**Proteasome subunit alpha type (PSMA6), Cavia porcellus**

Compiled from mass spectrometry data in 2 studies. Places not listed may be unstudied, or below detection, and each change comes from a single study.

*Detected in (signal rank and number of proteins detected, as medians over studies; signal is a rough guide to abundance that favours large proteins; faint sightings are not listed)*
* sclera  rank 720 of 6100 (1 study)
* retina  rank 880 of 6600 (1 study)
* choroid  rank 950 of 6700 (1 study)
* cochlea  rank 430 of 1300 (1 study)